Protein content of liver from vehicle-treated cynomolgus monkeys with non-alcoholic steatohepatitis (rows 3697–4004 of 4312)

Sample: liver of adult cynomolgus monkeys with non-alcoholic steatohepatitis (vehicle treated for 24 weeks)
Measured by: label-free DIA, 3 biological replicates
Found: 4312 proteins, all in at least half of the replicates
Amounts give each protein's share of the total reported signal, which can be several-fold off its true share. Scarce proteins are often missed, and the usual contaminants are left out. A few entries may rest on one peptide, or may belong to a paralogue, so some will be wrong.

DDX21 (Uncharacterized protein): 5.4 ppm; VPS41 (Vacuolar protein sorting-associated protein 41 homolog): 5.4 ppm; KRT19 (IF rod domain-containing protein): 5.4 ppm; NT5DC1 (Uncharacterized protein): 5.4 ppm; ERI3 (Exonuclease domain-containing protein): 5.4 ppm; EGM_13093 (AIG1-type G domain-containing protein): 5.4 ppm; EFR3A (Uncharacterized protein): 5.4 ppm; EGM_20817 (V-type proton ATPase subunit F): 5.4 ppm, found in 2 of 3; EGM_19851 (GB1/RHD3-type G domain-containing protein): 5.4 ppm, found in 2 of 3; EGM_14527 (ADP-ribose pyrophosphatase, mitochondrial): 5.4 ppm; RANBP10 (Uncharacterized protein): 5.4 ppm; CNOT1 (Uncharacterized protein): 5.3 ppm; ABHD11 (AB hydrolase-1 domain-containing protein): 5.3 ppm; A0A2K5TM37 (Ubiquitin-like domain-containing protein): 5.3 ppm; OSBPL6 (Oxysterol-binding protein): 5.3 ppm, found in 2 of 3; ITCH (E3 ubiquitin-protein ligase): 5.3 ppm; ITSN2 (Uncharacterized protein): 5.3 ppm; EGM_11570 (Dynactin subunit p25): 5.3 ppm; SMARCA2 (Uncharacterized protein): 5.3 ppm, found in 2 of 3; KIAA2013 (Uncharacterized protein): 5.3 ppm; EGM_14070 (PDZ domain-containing protein): 5.3 ppm, found in 2 of 3; A0A2K5WN50 (Ig-like domain-containing protein): 5.3 ppm; UBXN4 (UBX domain-containing protein): 5.3 ppm; COX1 (Cytochrome c oxidase subunit 1): 5.2 ppm, found in 2 of 3; GANAB (Neutral alpha-glucosidase AB): 5.2 ppm.
EGM_07017 (Ran-binding protein 6): 5.2 ppm; EGM_00774 (Interferon-induced protein 44): 5.2 ppm; EGM_19501 (Ig-like domain-containing protein): 5.2 ppm; GCH1 (GTP_cyclohydroI domain-containing protein): 5.2 ppm, found in 2 of 3; SIGLEC1 (Uncharacterized protein): 5.2 ppm; HDDC2 (HD domain-containing protein): 5.2 ppm, found in 2 of 3; FYCO1 (Uncharacterized protein): 5.2 ppm; DDX60 (Uncharacterized protein): 5.2 ppm, found in 2 of 3; MPV17L2 (Uncharacterized protein): 5.2 ppm, found in 2 of 3; POSTN (Uncharacterized protein): 5.2 ppm, found in 2 of 3; EGM_08433 (NMDA receptor-regulated 1-like protein): 5.2 ppm; H2BC5 (Histone H2B): 5.1 ppm, found in 2 of 3; RNLS (Amino_oxidase domain-containing protein): 5.1 ppm; ARFGAP3 (ADP-ribosylation factor GTPase-activating protein 3): 5.1 ppm; EIF2AK2 (Uncharacterized protein): 5.1 ppm, found in 2 of 3; PPP2R2A (Serine/threonine-protein phosphatase 2A 55 kDa regulatory subunit B alpha isoform): 5.1 ppm; AKAP12 (A-kinase anchoring protein 12): 5.1 ppm; PLA2G4A (Phospholipase A2): 5.1 ppm, found in 2 of 3; EIF5B (Tr-type G domain-containing protein): 5.1 ppm; RTP4 (zf-3CxxC domain-containing protein): 5.1 ppm; EGM_06043 (Acyltransferase): 5.1 ppm; CADM1 (Uncharacterized protein): 5.1 ppm; EGM_11542 (LYR motif-containing protein 1): 5.1 ppm, found in 2 of 3; IGSF8 (Uncharacterized protein): 5.1 ppm, found in 2 of 3; EGM_03294 (Adracalin): 5.1 ppm.
GOSR1 (Golgi SNAP receptor complex member 1): 5.1 ppm; DOCK2 (Uncharacterized protein): 5.1 ppm; TRAPPC11 (Uncharacterized protein): 5.1 ppm; MSTO1 (Protein misato homolog 1): 5.1 ppm; TRAF2 (TNF receptor-associated factor): 5 ppm; DNAJC1 (Uncharacterized protein): 5 ppm; EGM_02867 (ELKS/Rab6-interacting/CAST family member 1): 5 ppm; DIP2B (DMAP-interaction domain-containing protein): 5 ppm; EGM_03154 (Na(+)-coupled neutral amino acid transporter 4): 5 ppm, found in 2 of 3; ARHGEF6 (Uncharacterized protein): 5 ppm; TAP2 (Antigen peptide transporter 2): 5 ppm, found in 2 of 3; DYNC1LI2 (Cytoplasmic dynein 1 light intermediate chain 2): 5 ppm; FOCAD (DUF3730 domain-containing protein): 5 ppm; SH3BGRL2 (SH3 domain-binding glutamic acid-rich-like protein): 4.9 ppm; MMP9 (Uncharacterized protein): 4.9 ppm; PRKAB2 (AMPKBI domain-containing protein): 4.9 ppm; EGM_07365 (DNA-directed RNA polymerase subunit): 4.9 ppm; POLDIP3 (RRM domain-containing protein): 4.9 ppm; A0A2K5WRW8 (ThiF domain-containing protein): 4.9 ppm; EGM_14539 (Protein preY, mitochondrial): 4.9 ppm; USP47 (USP domain-containing protein): 4.9 ppm; PIP4K2A (PIPK domain-containing protein): 4.9 ppm, found in 2 of 3; RING1 (RING-type domain-containing protein): 4.9 ppm; EGM_19470 (Protein-tyrosine sulfotransferase): 4.9 ppm; ADD3 (Aldolase_II domain-containing protein): 4.9 ppm.
A0A2K5WIE3 (Immunoglobulin-binding protein 1): 4.9 ppm, found in 2 of 3; ERAP2 (Aminopeptidase): 4.9 ppm; EGM_10835 (ATP-binding cassette sub-family F member 3): 4.9 ppm, found in 2 of 3; G8F694 (Ig-like domain-containing protein): 4.9 ppm, found in 2 of 3; SH3GLB2 (Uncharacterized protein): 4.9 ppm; ZC3H7B (Uncharacterized protein): 4.9 ppm; AGO2 (Protein argonaute-2): 4.9 ppm; DPP9 (DPPIV_N domain-containing protein): 4.9 ppm; AGFG2 (Arf-GAP domain-containing protein): 4.9 ppm; NECTIN2 (Uncharacterized protein): 4.8 ppm; EGM_16103 (Sentrin-specific protease 8): 4.8 ppm; EGM_14334 (COMM domain-containing protein): 4.8 ppm; TNKS1BP1 (Tankyrase_bdg_C domain-containing protein): 4.8 ppm; ELMO3 (ELMO domain-containing protein): 4.8 ppm, found in 2 of 3; GNAQ (Uncharacterized protein): 4.8 ppm; EGM_17219 (Transcription initiation factor IIE subunit beta): 4.8 ppm; A0A2K5VIE8 (SERPIN domain-containing protein): 4.8 ppm; G7NX76 (Golgi pH regulator): 4.8 ppm; EGM_01064 (Splicing factor 3B subunit 4): 4.8 ppm, found in 2 of 3; WFS1 (Uncharacterized protein): 4.8 ppm; RIPK1 (Uncharacterized protein): 4.8 ppm; EGM_20114 (Alpha-taxilin): 4.8 ppm, found in 2 of 3; A0A2K5UDS3 (Microtubule-associated protein RP/EB family member 1): 4.8 ppm, found in 2 of 3; FHL2 (Uncharacterized protein): 4.8 ppm; C7 (Uncharacterized protein): 4.7 ppm.
EGM_05802 (ESCRT-I complex subunit TSG101): 4.7 ppm; LNPK (zinc_ribbon_10 domain-containing protein): 4.7 ppm, found in 2 of 3; A0A2K5UVP0 (WD_REPEATS_REGION domain-containing protein): 4.7 ppm, found in 2 of 3; PTGR2 (Prostaglandin reductase 2): 4.7 ppm, found in 2 of 3; EGM_17337 (Inositol monophosphatase 3): 4.7 ppm; INF2 (Uncharacterized protein): 4.7 ppm; SLC35B3 (Uncharacterized protein): 4.7 ppm; TMEM201 (Uncharacterized protein): 4.7 ppm; ABLIM3 (Uncharacterized protein): 4.7 ppm; CAMK1D (Protein kinase domain-containing protein): 4.7 ppm, found in 2 of 3; A0A2K5V8U0 (AIG1-type G domain-containing protein): 4.7 ppm; EGM_21056 (t-SNARE coiled-coil homology domain-containing protein): 4.7 ppm; MYCBP2 (Uncharacterized protein): 4.7 ppm; PPCDC (Flavoprotein domain-containing protein): 4.7 ppm, found in 2 of 3; TDO2 (Tryptophan 2,3-dioxygenase): 4.7 ppm, found in 2 of 3; SART1 (Uncharacterized protein): 4.7 ppm; MAP1B (Uncharacterized protein): 4.7 ppm; NOC3L (Nucleolar complex protein 3 homolog): 4.7 ppm, found in 2 of 3; TXN2 (Thioredoxin domain-containing protein): 4.6 ppm, found in 2 of 3; RIC8A (Chaperone Ric-8A): 4.6 ppm; TPRKB (Uncharacterized protein): 4.6 ppm; F2 (Prothrombin): 4.6 ppm, found in 2 of 3; PANK3 (Uncharacterized protein): 4.6 ppm; G8F2D2 (Myosin_tail_1 domain-containing protein): 4.6 ppm; EGM_07706 (Large ribosomal subunit protein bL27m): 4.6 ppm, found in 2 of 3.
GSR (Uncharacterized protein): 4.6 ppm, found in 2 of 3; FAM129B (PH domain-containing protein): 4.6 ppm, found in 2 of 3; TRIM21 (Uncharacterized protein): 4.6 ppm; EGM_11775 (DNA-directed RNA polymerase II subunit RPB3): 4.6 ppm, found in 2 of 3; EGM_04927 (MPN domain-containing protein): 4.6 ppm; I7GP02 (Macaca fascicularis brain cDNA clone: QtrA-18777, similar to human nucleolar protein 3 (apoptosis repressor with CARDdomain) (NOL3), mRNA, RefSeq: NM_003946.3): 4.5 ppm; CAPS (Uncharacterized protein): 4.5 ppm, found in 2 of 3; MFAP4 (Fibrinogen C-terminal domain-containing protein): 4.5 ppm; PIP4K2B (PIPK domain-containing protein): 4.5 ppm, found in 2 of 3; PDAP1 (PP28 domain-containing protein): 4.5 ppm; CCAR1 (SAP domain-containing protein): 4.5 ppm; EDEM3 (alpha-1,2-Mannosidase): 4.5 ppm; A0A2K5VEX7 (BAR/IMD domain-containing adapter protein 2): 4.5 ppm; A0A2K5VWG4 (Nuclear pore complex protein Nup85): 4.5 ppm; ACOT12 (Uncharacterized protein): 4.5 ppm; RRP9 (WD_REPEATS_REGION domain-containing protein): 4.5 ppm; ARHGEF37 (Uncharacterized protein): 4.5 ppm, found in 2 of 3; A0A2K5UT69 (RNA helicase): 4.5 ppm, found in 2 of 3; EGM_16889 (Cleavage and polyadenylation specificity factor subunit 2): 4.5 ppm, found in 2 of 3; ATP7B (Uncharacterized protein): 4.5 ppm; NOC2L (Uncharacterized protein): 4.5 ppm; CKAP4 (Uncharacterized protein): 4.5 ppm; I7GD76 (Macaca fascicularis brain cDNA clone: QflA-21552, similar to human symplekin (SYMPK), mRNA, RefSeq: NM_004819.1): 4.5 ppm; TRRAP (Uncharacterized protein): 4.5 ppm; EGM_13632 (Large ribosomal subunit protein uL14m): 4.4 ppm.
STRN (WD_REPEATS_REGION domain-containing protein): 4.4 ppm; ACE (Angiotensin-converting enzyme): 4.4 ppm, found in 2 of 3; HGH1 (Uncharacterized protein): 4.4 ppm; EGM_15602 (tRNA(His) guanylyltransferase): 4.4 ppm; SRA1 (SRA1 domain-containing protein): 4.4 ppm, found in 2 of 3; LNPEP (Uncharacterized protein): 4.4 ppm; TBC1D8B (Uncharacterized protein): 4.4 ppm, found in 2 of 3; ASCC3 (Uncharacterized protein): 4.4 ppm; DOCK4 (Uncharacterized protein): 4.4 ppm; PTPN11 (Tyrosine-protein phosphatase non-receptor type): 4.4 ppm; VAV2 (Uncharacterized protein): 4.4 ppm; EGM_04528 (WD_REPEATS_REGION domain-containing protein): 4.4 ppm; TMEM259 (Uncharacterized protein): 4.4 ppm, found in 2 of 3; ELP6 (Uncharacterized protein): 4.4 ppm; EGM_15597 (Cytoplasmic FMR1-interacting protein): 4.4 ppm; SLC25A30 (Kidney mitochondrial carrier protein 1): 4.3 ppm, found in 2 of 3; EGM_01467 (Ras-related protein Rab): 4.3 ppm, found in 2 of 3; SNRPB2 (Uncharacterized protein): 4.3 ppm; EGM_11934 (Tax1-binding protein 2): 4.3 ppm; MRPL50 (Uncharacterized protein): 4.3 ppm, found in 2 of 3; EGM_16363 (RNAse_Pc domain-containing protein): 4.3 ppm, found in 2 of 3; EGM_04842 (COMM domain-containing protein): 4.3 ppm, found in 2 of 3; EGM_03559 (L51_S25_CI-B8 domain-containing protein): 4.3 ppm, found in 2 of 3; KIF2A (Kinesin-like protein): 4.3 ppm, found in 2 of 3; F5 (Uncharacterized protein): 4.3 ppm.
COPS7B (PCI domain-containing protein): 4.3 ppm; TUBG1 (Tubulin gamma chain): 4.3 ppm; JAK1 (Tyrosine-protein kinase): 4.3 ppm; GOLGA2 (Uncharacterized protein): 4.3 ppm; EGM_18302 (Nucleoplasmin domain-containing protein): 4.2 ppm; SLC5A6 (Uncharacterized protein): 4.2 ppm; TRAPPC8 (Uncharacterized protein): 4.2 ppm; EGM_18856 (Protein YIPF): 4.2 ppm; CD109 (Uncharacterized protein): 4.2 ppm; FNDC3B (Uncharacterized protein): 4.2 ppm, found in 2 of 3; GPAT4 (PlsC domain-containing protein): 4.2 ppm, found in 2 of 3; EPN3 (ENTH domain-containing protein): 4.2 ppm; BCL2L1 (BH4_2 domain-containing protein): 4.2 ppm, found in 2 of 3; CBX3 (Uncharacterized protein): 4.2 ppm; EXD2 (3'-5' exonuclease domain-containing protein): 4.1 ppm; SUPT5H (Transcription elongation factor SPT5): 4.1 ppm; TUBB6 (Tubulin beta chain): 4.1 ppm, found in 2 of 3; TMEM68 (PlsC domain-containing protein): 4.1 ppm, found in 2 of 3; EGM_10785 (Nuclease EXOG, mitochondrial): 4.1 ppm, found in 2 of 3; COQ8B (ABC1 domain-containing protein): 4.1 ppm; RBM4 (RNA-binding protein 4): 4.1 ppm; ZYX (Uncharacterized protein): 4.1 ppm; SCIN (Uncharacterized protein): 4.1 ppm, found in 2 of 3; PYCR3 (Pyrroline-5-carboxylate reductase 3): 4.1 ppm; SMIM4 (Ubiquinol-cytochrome c reductase complex assembly factor 5): 4.1 ppm, found in 2 of 3.
MCM3 (MCM domain-containing protein): 4.1 ppm; EGM_03364 (Cell division protein kinase 2): 4.1 ppm; G8F2L0 (Signal recognition particle 19 kDa protein): 4.1 ppm; EGM_02275 (DDRGK domain-containing protein 1): 4.1 ppm; EGM_10372 (CAP10 domain-containing protein): 4.1 ppm; EGM_20024 (Nardilysin): 4 ppm; CARD19 (Uncharacterized protein): 4 ppm, found in 2 of 3; PDS5B (Uncharacterized protein): 4 ppm; B3GNT7 (Hexosyltransferase): 4 ppm, found in 2 of 3; CD58 (Uncharacterized protein): 4 ppm; UBXN7 (UBX domain-containing protein 7): 4 ppm; EGM_04058 (Histone acetyltransferase type B catalytic subunit): 4 ppm; G7PDR0 (CWF19-like protein 1): 4 ppm; HNRNPLL (Uncharacterized protein): 4 ppm, found in 2 of 3; COX17 (Uncharacterized protein): 4 ppm; RAB17 (Uncharacterized protein): 4 ppm, found in 2 of 3; U2SURP (Uncharacterized protein): 4 ppm, found in 2 of 3; CSNK2A2 (Protein kinase domain-containing protein): 4 ppm, found in 2 of 3; EGM_02583 (Mitochondrial fission process protein 1): 4 ppm; EGM_15609 (Ubiquitin-like domain-containing CTD phosphatase 1): 4 ppm; CDC34 (Cell division cycle 34): 4 ppm, found in 2 of 3; ARL15 (Uncharacterized protein): 4 ppm; BST2 (Uncharacterized protein): 3.9 ppm, found in 2 of 3; EGM_08048 (Translational activator of cytochrome c oxidase 1): 3.9 ppm; F12 (Uncharacterized protein): 3.9 ppm.
APOA5 (Uncharacterized protein): 3.9 ppm, found in 2 of 3; GGT7 (Uncharacterized protein): 3.9 ppm; LRPAP1 (Uncharacterized protein): 3.9 ppm, found in 2 of 3; CC2D1B (Uncharacterized protein): 3.9 ppm, found in 2 of 3; PPP4R3A (SMK-1 domain-containing protein): 3.9 ppm; PELP1 (Uncharacterized protein): 3.9 ppm, found in 2 of 3; EGM_03535 (Myogenic factor 6): 3.9 ppm, found in 2 of 3; EGM_11938 (Conserved oligomeric Golgi complex subunit 4): 3.8 ppm; WARS2 (Uncharacterized protein): 3.8 ppm, found in 2 of 3; A0A2K5WRC2 (RRM domain-containing protein): 3.8 ppm, found in 2 of 3; EGM_07554 (Stromal cell-derived factor 2): 3.8 ppm; A0A2K5X9R4 (Nuclear factor 1): 3.8 ppm; SHC1 (Uncharacterized protein): 3.8 ppm; C12orf57 (Uncharacterized protein): 3.8 ppm; CYB5R2 (NADH-cytochrome b5 reductase): 3.8 ppm; ITPR3 (Uncharacterized protein): 3.8 ppm, found in 2 of 3; PLCD1 (Phosphoinositide phospholipase C): 3.8 ppm, found in 2 of 3; NASP (Uncharacterized protein): 3.7 ppm, found in 2 of 3; CASTOR1 (Uncharacterized protein): 3.7 ppm; EGM_13650 (Bis(5'-adenosyl)-triphosphatase ENPP4): 3.7 ppm, found in 2 of 3; EGM_00808 (CARD domain-containing protein): 3.7 ppm, found in 2 of 3; ZC3HAV1 (Uncharacterized protein): 3.7 ppm; FAM98B (Uncharacterized protein): 3.7 ppm; CALCRL (Uncharacterized protein): 3.7 ppm; RBM25 (RRM domain-containing protein): 3.7 ppm.
EGM_12380 (Protein BUD31 homolog): 3.7 ppm; G7Q1E5 (GFO_IDH_MocA domain-containing protein): 3.6 ppm; A0A2K5W307 (Proline dehydrogenase): 3.6 ppm; A0A2K5V6S1 (Chimaerin): 3.6 ppm; A0A2K5VQD3 (Beta-2-syntrophin): 3.6 ppm; OPTN (Optineurin): 3.6 ppm; EGM_00879 (Vascular cell adhesion protein 1): 3.6 ppm; A0A2K5VZS8 (RNA-binding protein 27): 3.6 ppm; BCAS2 (Macaca fascicularis brain cDNA clone: QorA-11562, similar to human breast carcinoma amplified sequence 2 (BCAS2), mRNA, RefSeq: NM_005872.1): 3.6 ppm, found in 2 of 3; EGM_06544 (WD_REPEATS_REGION domain-containing protein): 3.6 ppm, found in 2 of 3; STX16 (t-SNARE coiled-coil homology domain-containing protein): 3.6 ppm; SEMA4B (Sema domain-containing protein): 3.5 ppm, found in 2 of 3; ATL2 (Atlastin-2): 3.5 ppm; PLOD3 (Fe2OG dioxygenase domain-containing protein): 3.5 ppm; RECK (Uncharacterized protein): 3.5 ppm; RUFY1 (Uncharacterized protein): 3.5 ppm, found in 2 of 3; CARM1 (CARM1 domain-containing protein): 3.5 ppm, found in 2 of 3; RNASE4 (RNAse_Pc domain-containing protein): 3.5 ppm; A0A2K5W9L3 (Uncharacterized protein): 3.5 ppm; RABGGTB (Geranylgeranyl transferase type-2 subunit beta): 3.5 ppm; KDM3B (JmjC domain-containing protein): 3.5 ppm, found in 2 of 3; SORT1 (Sortilin): 3.5 ppm; TATDN1 (Uncharacterized protein): 3.5 ppm, found in 2 of 3; MRPL48 (Mitochondrial ribosomal protein L48): 3.5 ppm; P3H1 (Fe2OG dioxygenase domain-containing protein): 3.5 ppm.
PTPRA (Receptor-type tyrosine-protein phosphatase alpha): 3.5 ppm; EGM_08167 (Growth factor receptor-bound protein 2): 3.5 ppm; SNF8 (Vacuolar-sorting protein SNF8): 3.5 ppm, found in 2 of 3; EGM_19423 (Dolichyl-diphosphooligosaccharide--protein glycosyltransferase subunit KCP2): 3.5 ppm, found in 2 of 3; MRPL16 (Ribosomal_L16 domain-containing protein): 3.5 ppm; ATP2B1 (Calcium-transporting ATPase): 3.5 ppm, found in 2 of 3; MTRR (Uncharacterized protein): 3.5 ppm, found in 2 of 3; AAMP (WD_REPEATS_REGION domain-containing protein): 3.5 ppm; ATXN10 (Ataxin-10): 3.5 ppm; EGM_00286 (MICOS complex subunit MIC10): 3.4 ppm, found in 2 of 3; USP4 (Ubiquitin carboxyl-terminal hydrolase): 3.4 ppm; PIP4P1 (Type 1 phosphatidylinositol 4,5-bisphosphate 4-phosphatase): 3.4 ppm; PRPF38A (Pre-mRNA-splicing factor 38A): 3.4 ppm, found in 2 of 3; PI4KA (Uncharacterized protein): 3.4 ppm; TMEM63A (Uncharacterized protein): 3.4 ppm, found in 2 of 3; EGM_21273 (Protein linking IAP with cytoskeleton 2): 3.4 ppm, found in 2 of 3; SUMF1 (FGE-sulfatase domain-containing protein): 3.4 ppm; PSMG1 (Uncharacterized protein): 3.4 ppm; EGM_11648 (Leukocyte adhesion glycoprotein LFA-1 alpha chain): 3.4 ppm, found in 2 of 3; LIMA1 (LIM zinc-binding domain-containing protein): 3.4 ppm; VPS51 (Uncharacterized protein): 3.4 ppm; PHACTR4 (Phosphatase and actin regulator): 3.4 ppm, found in 2 of 3; EGM_03823 (TP53-regulated inhibitor of apoptosis 1): 3.3 ppm; PPIP5K2 (Inositol hexakisphosphate and diphosphoinositol-pentakisphosphate kinase): 3.3 ppm; I7GKW7 (N-acetyltransferase domain-containing protein): 3.3 ppm.
APAF1 (Apoptotic protease-activating factor 1): 3.3 ppm; FKBP15 (Peptidylprolyl isomerase): 3.3 ppm; CIAO3 (Fe_hyd_SSU domain-containing protein): 3.3 ppm, found in 2 of 3; NUMA1 (Uncharacterized protein): 3.3 ppm; A0A2K5WYN9 (Integrin beta): 3.3 ppm; DBNL (SH3 domain-containing protein): 3.3 ppm, found in 2 of 3; Mafa-DPA1 (Major histocompatibility complex class II antigen DPA): 3.3 ppm, found in 2 of 3; ARHGAP25 (Uncharacterized protein): 3.3 ppm, found in 2 of 3.